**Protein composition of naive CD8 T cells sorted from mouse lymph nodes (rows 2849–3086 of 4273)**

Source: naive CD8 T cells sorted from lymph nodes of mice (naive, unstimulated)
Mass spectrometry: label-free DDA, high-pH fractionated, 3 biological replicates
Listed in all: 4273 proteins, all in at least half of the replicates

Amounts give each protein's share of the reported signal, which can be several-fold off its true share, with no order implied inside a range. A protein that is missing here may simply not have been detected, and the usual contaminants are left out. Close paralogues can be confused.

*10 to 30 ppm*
Aacs [Q9D2R0]
Abcd1 [P48410]
Abcd3 [P55096]
Abraxas1 [Q8BPZ8]
Abt1 [Q9QYL7]
Acox3 [Q9EPL9]
Actr10 [Q9QZB7]
Ado [Q6PDY2]
Aldh6a1 [Q9EQ20]
Alkbh3 [Q8K1E6]
Anapc2 [Q8BZQ7]
Ankhd1 [E9PUR0]
Ano6 [Q6P9J9]
Ap3s1 [Q9DCR2]
Apaf1 [O88879]
Arih2 [Q9Z1K6]
Arl6ip1 [Q9JKW0]
Arpc1a [Q9R0Q6]
Asap1 [Q9QWY8]
Atg3 [Q9CPX6]
Atg7 [Q9D906]
Atxn10 [P28658]
Bphl [Q8R164]
Brd7 [O88665]
Ca2 [P00920]
Cbr4 [Q91VT4]
Cbx4 [O55187]
Ccdc6 [D3YZP9]
Ccsap [Q8QZT2]
Cd3g [P11942]
Cdk5rap3 [Q99LM2]
Cep97 [Q9CZ62]
Cetn2 [Q9R1K9]
Clk3 [O35492]
Clpx [Q9JHS4]
Cops7a [Q9CZ04]
Cpsf4 [Q8BQZ5]
Cstf2t [Q8C7E9]
Ctc1 [Q5SUQ9]
Cul4a [Q3TCH7]
Dcp1a [Q91YD3]
Decr1 [Q9CQ62]
Dennd10 [Q9D8N2]
Dglucy [Q8BH86]
Dhfr [P00375]
Dhx34 [Q9DBV3]
Dnaja4 [Q9JMC3]
Dnajc5 [P60904]
Dpy19l1 [A6X919]
Dvl2 [Q60838]
Eeig1 [Q78T81]
Elf2 [Q9JHC9]
Emc2 [Q9CRD2]
Ero1a [Q8R180]
Fam107b [Q3TGF2]
Fbxo38 [Q8BMI0]
Fgfr1op2 [Q9CRA9]
Fto [Q8BGW1]
Gabpb2 [P81069]
Galnt1 [O08912]
Galnt7 [Q80VA0]
Galt [Q03249]
Gbp5 [Q8CFB4]
Ggh [Q9Z0L8]
Ggt1 [Q60928]
Ghitm [Q91VC9]
Gk [Q64516]
Glrx5 [Q80Y14]
Gmeb1 [Q9JL60]
Gmeb2 [P58929]
Gpatch1 [Q9DBM1]
Gramd1a [Q8VEF1]
Gss [P51855]
Gtf3c2 [Q8BL74]
Guk1 [Q64520]
H2-T23 [P06339]
Heatr3 [Q8BQM4]
Hectd3 [Q3U487]
Hira [Q61666]
Hirip3 [Q8BLH7]
Hivep2 [Q3UHF7]
Hmgcl [P38060]
Iba57 [Q8CAK1]
Idh1 [O88844]
Ikbke [Q9R0T8]
Il2rg [P34902]
Irf2bpl [Q8K3X4]
Irf9 [Q61179]
Itga6 [Q61739]
Jakmip1 [Q8BVL9]
Kdm1b [Q8CIG3]
Ldlrap1 [Q8C142]
Lgals3bp [Q07797]
Limk2 [O54785]
Lrch1 [P62046]
Lrrc7 [Q80TE7]
Lsm3 [P62311]
Lsm5 [P62322]
Maea [Q4VC33]
Man2a1 [P27046]
Mcl1 [P97287]
Med14 [A2ABV5]
Med17 [Q8VCD5]
Memo1 [Q91VH6]
Mettl13 [Q91YR5]
Mettl14 [Q3UIK4]
Mia2 [Q91ZV0]
Mios [Q8VE19]
Mllt3 [A2AM29]
Mnat1 [P51949]
Mob4 [Q6PEB6]
Mon2 [Q80TL7]
Mrpl38 [Q8K2M0]
Mrpl39 [Q9JKF7]
Mrps15 [Q9DC71]
Mrrf [Q9D6S7]
Mta3 [Q924K8]
Mtmr1 [Q9Z2C4]
Mtpap [Q9D0D3]
Mtpn [P62774]
Mtx1 [P47802]
Myo1f [P70248]
Naa25 [Q8BWZ3]
Napg [Q9CWZ7]
Nbn [Q9R207]
Ncln [Q8VCM8]
Ncoa3 [O09000]
Ndufa13 [Q9ERS2]
Ndufaf1 [Q9CWX2]
Nfatc1 [O88942]
Nipsnap2 [O55126]
Nme3 [Q9WV85]
Nrf1 [Q9WU00]
Nsdhl [Q9R1J0]
Nt5e [Q61503]
Ntpcr [Q9CQA9]
Nudt3 [Q9JI46]
Nutf2 [P61971]
Nxt1 [Q9QZV9]
Osbpl7 [A2A716]
Osbpl9 [A2A8Z1]
Pafah1b2 [Q61206]
Pafah1b3 [Q61205]
Pakap [O54931]
Pan3 [Q640Q5]
Pck2 [Q8BH04]
Pdhx [Q8BKZ9]
Pdp1 [Q3UV70]
Phrf1 [A6H619]
Pik3c3 [Q6PF93]
Poldip2 [Q91VA6]
Polr3c [Q9D483]
Pop4 [Q9CR08]
Ppp1cb [P62141]
Ppp1r21 [Q3TDD9]
Ppp2r5c [Q60996]
Ppp4r3b [Q922R5]
Prkaca [P05132]
Prrc1 [Q3UPH1]
Psmg1 [Q9JK23]
Ptpn22 [P29352]
Pts [Q9R1Z7]
Pus10 [Q9D3U0]
Rabgef1 [Q9JM13]
Rap2b [P61226]
Rasa2 [P58069]
Rbm12b1 [Q80YR9]
Rbm7 [Q9CQT2]
Rcl1 [Q9JJT0]
Rcn3 [Q8BH97]
Rdh14 [Q9ERI6]
Rflnb [Q5SVD0]
Rgs14 [P97492]
Rida [P52760]
Riok2 [Q9CQS5]
Rpia [P47968]
Sap130 [Q8BIH0]
Scaf11 [E9PZM7]
Sdr39u1 [Q5M8N4]
Sec16a [E9QAT4]
Selenoo [Q9DBC0]
Selenot [P62342]
Sephs2 [P97364]
Serpina1b [P22599]
Serpinb6 [Q60854]
Setd7 [Q8VHL1]
Sgsh [Q9EQ08]
Sh3glb1 [Q9JK48]
Slc1a5 [P51912]
Smarcd1 [Q61466]
Sorl1 [O88307]
Spg7 [Q3ULF4]
Spice1 [Q8C804]
Ssu72 [Q9CY97]
Stx2 [Q00262]
Surf4 [Q64310]
Suv39h1 [O54864]
Taf2 [Q8C176]
Tapt1 [Q4VBD2]
Tax1bp1 [Q3UKC1]
Tbc1d17 [Q8BYH7]
Tdp2 [Q9JJX7]
Terf2ip [Q91VL8]
Tkfc [Q8VC30]
Tm9sf4 [Q8BH24]
Tmco1 [Q921L3]
Tmed5 [Q9CXE7]
Tmem115 [Q9WUH1]
Tmem71 [Q149F5]
Tmppe [D3Z286]
Tprg1l [Q9DBS2]
Tprkb [Q8QZZ7]
Tram1 [Q91V04]
Trappc2l [Q9JME7]
Trim56 [Q80VI1]
Trmt112 [Q9DCG9]
Tspo [P50637]
Ttc5 [Q99LG4]
Txn2 [P97493]
Uba5 [Q8VE47]
Ubr7 [Q8BU04]
Uckl1 [Q91YL3]
Uhrf2 [Q7TMI3]
Unc45a [Q99KD5]
Unk [Q8BL48]
Uvrag [Q8K245]
Vamp4 [O70480]
Vps16 [Q920Q4]
Vps39 [Q8R5L3]
Wars2 [Q9CYK1]
Wbp2 [P97765]
Wdr6 [Q99ME2]
Wiz [O88286]
Wrnip1 [Q91XU0]
Yif1b [Q9CX30]
Ythdf2 [Q91YT7]
Zmym2 [Q9CU65]
Znf652 [Q5DU09]